## Bacteroides thetaiotaomicron BT_3801 (RteB, two-component system response regulator)

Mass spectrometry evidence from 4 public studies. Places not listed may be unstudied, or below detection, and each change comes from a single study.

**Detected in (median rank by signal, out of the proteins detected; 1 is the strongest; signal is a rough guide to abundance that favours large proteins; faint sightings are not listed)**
cultured cells (Bacteroides thetaiotaomicron with Agathobacter rectalis)  no. 700 of 2000 (1 study)
cultured cells  no. 780 of 2000 (3 studies, 770 to 1100)

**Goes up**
egg-white protein vs glucose as sole carbon source — Bacteroides thetaiotaomicron VPI-5482 cultures in minimal medium — 5.5× (n=3)
mucin vs glucose as sole carbon source — Bacteroides thetaiotaomicron VPI-5482 cultures in minimal medium — 5.2× (n=3)
soy protein vs glucose as sole carbon source — Bacteroides thetaiotaomicron VPI-5482 cultures in minimal medium — 5.3× (n=3)